Title: myo-Inositol (entries 1 to 172 of 345)

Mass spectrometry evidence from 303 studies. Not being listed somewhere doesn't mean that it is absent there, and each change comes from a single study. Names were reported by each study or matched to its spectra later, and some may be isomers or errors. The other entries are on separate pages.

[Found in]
- blood plasma (Homo sapiens)  32 studies
- blood serum (Mus musculus)  21 studies
- liver (Mus musculus)  15 studies
- blood serum (Homo sapiens)  13 studies
- infected red blood cells (Plasmodium falciparum with Homo sapiens)  11 studies
- blood plasma (Mus musculus)  10 studies
- heart (Mus musculus)  7 studies
- feces (Homo sapiens)  6 studies
- skeletal muscle (Mus musculus)  6 studies
- cerebrospinal fluid (Homo sapiens)  5 studies
- urine (Homo sapiens)  5 studies
- K562 cells (Homo sapiens)  5 studies
- kidney (Mus musculus)  5 studies
- brain (Mus musculus)  4 studies
- cultured cells (Saccharomyces cerevisiae)  4 studies
- skeletal muscle (Bos taurus)  3 studies
- MDA-MB-231 cells (Homo sapiens)  3 studies
- red blood cells (Homo sapiens)  3 studies
- lung (Mus musculus)  3 studies
- bone marrow-derived macrophages (Mus musculus)  3 studies
- hippocampus (Mus musculus)  3 studies
- cerebrospinal fluid (Mus musculus)  3 studies
- heart (Rattus norvegicus)  3 studies
- blood plasma (Rattus norvegicus)  3 studies
- leaf (Zea mays)  3 studies
- shoot (Arabidopsis thaliana)  2 studies
- leaf (Arabidopsis thaliana)  2 studies
- root (Arabidopsis thaliana)  2 studies
- larva (Danio rerio)  2 studies
- head (Drosophila melanogaster)  2 studies
- pancreas (Homo sapiens)  2 studies
- MDA-MB-468 cells (Homo sapiens)  2 studies
- PC-3 cells (Homo sapiens)  2 studies
- liver (Homo sapiens)  2 studies
- HEK293 cells (Homo sapiens)  2 studies
- embryo (Hordeum vulgare)  2 studies
- leaf (Lactuca sativa)  2 studies
- gastrocnemius muscle (Mus musculus)  2 studies
- cecal contents (Mus musculus)  2 studies
- feces (Mus musculus)  2 studies
- CD8+ T cells (Mus musculus)  2 studies
- CD4+ T cells (Mus musculus)  2 studies
- cecum (Mus musculus)  2 studies
- cortex (Mus musculus)  2 studies
- frontal cortex (Mus musculus)  2 studies
- liver (Rattus norvegicus)  2 studies
- blood serum (Rattus norvegicus)  2 studies
- right ventricle (Rattus norvegicus)  2 studies
- cultured cells (Acinetobacter johnsonii)  1 study
- cultured cells (Acinetobacter radioresistens)  1 study
- edible part (Allium cepa)  1 study
- edible part (Allium sativum)  1 study
- mature leaf (Amaranthus caudatus)  1 study
- root (Amaranthus caudatus)  1 study
- young leaf (Amaranthus caudatus)  1 study
- seedling (Arabidopsis thaliana)  1 study
- seedling shoots (Arabidopsis thaliana)  1 study
- inflorescence (Arabidopsis thaliana)  1 study
- cultured cells (Auxenochlorella protothecoides)  1 study
- cultured cells (Beauveria bassiana)  1 study
- edible part (Beta vulgaris)  1 study
- blood serum (Bos indicus)  1 study
- blood plasma (Bos taurus)  1 study
- uterine fluid (Bos taurus)  1 study
- hypocotyl explant (Brassica napus)  1 study
- cultured cells (Breviolum minutum)  1 study
- cultured cells (Candida albicans)  1 study
- biceps femoris muscle (Canis lupus familiaris)  1 study
- long digital extensor muscle (Canis lupus familiaris)  1 study
- MDCK cells (Canis lupus familiaris)  1 study
- milk (Capra hircus)  1 study
- edible part (Capsicum annuum)  1 study
- whole larvae (Centroptilum triangulifer)  1 study
- cultured cells (Chlamydomonas reinhardtii)  1 study
- edible part (Cicer arietinum)  1 study
- cultured cells (Cryptococcus neoformans)  1 study
- brain (Danio rerio)  1 study
- eye (Danio rerio)  1 study
- fin (Danio rerio)  1 study
- heart (Danio rerio)  1 study
- intestine (Danio rerio)  1 study
- liver (Danio rerio)  1 study
- muscle (Danio rerio)  1 study
- blood serum (Danio rerio)  1 study
- edible part (Daucus carota)  1 study
- whole body (Drosophila melanogaster)  1 study
- larva (Drosophila melanogaster)  1 study
- larva (Duponchelia fovealis)  1 study
- larva (Duponchelia fovealis with Beauveria bassiana)  1 study
- cultured cells (Escherichia coli)  1 study
- colonized wood (Exidia glandulosa with Fagus sylvatica)  1 study
- feces (Felis catus)  1 study
- edible part (Fragaria x ananassa)  1 study
- edible part (Glycine max)  1 study
- cultured cells (Haemophilus influenzae)  1 study
- scalp (Homo sapiens)  1 study
- melanoma cells (Homo sapiens)  1 study
- prostate (Homo sapiens)  1 study
- breast milk (Homo sapiens)  1 study
- blood serum (Homo sapiens with Plasmodium falciparum)  1 study
- feces (Homo sapiens with microbial community)  1 study
- fibroblasts (Homo sapiens)  1 study
- blood platelets (Homo sapiens)  1 study
- HOG cells (Homo sapiens)  1 study
- brain organoids (Homo sapiens)  1 study
- monocyte-derived macrophages (Homo sapiens)  1 study
- monocyte-derived macrophages (Homo sapiens with Leishmania donovani)  1 study
- neutrophils (Homo sapiens)  1 study
- hPSC-derived Schwann cells (Homo sapiens)  1 study
- fallopian tube epithelial cells (Homo sapiens)  1 study
- ovarian cancer cells (Homo sapiens)  1 study
- left ventricle (Homo sapiens)  1 study
- amniotic fluid (Homo sapiens)  1 study
- cerebellum (Homo sapiens)  1 study
- inferior temporal gyrus (Homo sapiens)  1 study
- colorectal cancer cells (Homo sapiens)  1 study
- rectal tumor (Homo sapiens)  1 study
- skin-derived cells (Homo sapiens)  1 study
- BT-474 cells (Homo sapiens)  1 study
- U2OS cells (Homo sapiens)  1 study
- CAL-120 cells (Homo sapiens)  1 study
- HCC1806 cells (Homo sapiens)  1 study
- Hs 578T cells (Homo sapiens)  1 study
- MCF7 cells (Homo sapiens)  1 study
- SUM159PT cells (Homo sapiens)  1 study
- pulmonary artery smooth muscle cells (Homo sapiens)  1 study
- lung tumor (Homo sapiens)  1 study
- MIA PaCa-2 cells (Homo sapiens)  1 study
- red blood cells (Homo sapiens with Plasmodium falciparum)  1 study
- CAR-T cells (Homo sapiens)  1 study
- SEM cells (Homo sapiens)  1 study
- HEK293T cells (Homo sapiens)  1 study
- NALM-6 cells (Homo sapiens)  1 study
- SEM cells from CNS (Homo sapiens)  1 study
- glioma stem cells (Homo sapiens)  1 study
- shoot (Hordeum vulgare)  1 study
- edible part (Lactuca sativa)  1 study
- seed (Lens culinaris)  1 study
- edible part (Malus domestica)  1 study
- brain (Mesocricetus auratus)  1 study
- juvenile (Metacarcinus magister)  1 study
- blood plasma (Mirounga angustirostris)  1 study
- cultured cells (Mortierella alpina)  1 study
- colonized wood (Mucidula mucida with Fagus sylvatica)  1 study
- epididymal white adipose tissue (Mus musculus)  1 study
- hindbrain (Mus musculus)  1 study
- heart left ventricle (Mus musculus)  1 study
- cecal contents (Mus musculus with Clostridioides difficile)  1 study
- blood serum (Mus musculus with Pseudomonas aeruginosa)  1 study
- blood (Mus musculus)  1 study
- cecal contents (Mus musculus with Clostridium sporogenes)  1 study
- feces (Mus musculus with Clostridium sporogenes)  1 study
- urine (Mus musculus)  1 study
- soft tissue sarcoma (Mus musculus)  1 study
- cecal contents (Mus musculus with Bacteroides thetaiotaomicron with Clostridium sporogenes with Escherichia coli)  1 study
- cecal contents (Mus musculus with Bacteroides thetaiotaomicron with Clostridium sporogenes with Escherichia coli with Clostridioides difficile)  1 study
- blood plasma (Mus musculus with Plasmodium chabaudi)  1 study
- hypothalamus (Mus musculus)  1 study
- medulla (Mus musculus)  1 study
- midbrain (Mus musculus)  1 study
- olfactory bulb (Mus musculus)  1 study
- pons (Mus musculus)  1 study
- thalamus (Mus musculus)  1 study
- basal ganglia (Mus musculus)  1 study
- cecum (Mus musculus with Escherichia coli)  1 study
- hematopoietic stem and progenitor cells (Mus musculus)  1 study
- tumor-infiltrating neutrophils (Mus musculus)  1 study
- heart ventricle (Mus musculus)  1 study
- subcutaneous adipose tissue (Mus musculus)  1 study
- alveolar macrophages (Mus musculus)  1 study
- spleen B cells (Mus musculus)  1 study
- dorsal vagal complex (Mus musculus)  1 study